Probable hydrolase (BP1115), Bordetella pertussis [Q7VZ26]

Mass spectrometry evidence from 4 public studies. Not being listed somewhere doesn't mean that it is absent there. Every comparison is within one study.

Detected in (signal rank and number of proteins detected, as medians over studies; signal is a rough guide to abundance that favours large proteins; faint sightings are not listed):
cultured cells; rank 920 of 1900 (2 studies, 680 to 1200)

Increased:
iron-depleted vs iron-replete medium, wild type [Bordetella pertussis Tohama I cultured in Steiner-Scholte medium]: quantified only in WT iron-depleted (n=4)

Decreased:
JN1 rplN 5'-UTR mutant vs wild type [Bordetella pertussis Tohama I bacterial cells grown in Stainer-Scholte medium]: 1.7-fold (n=3)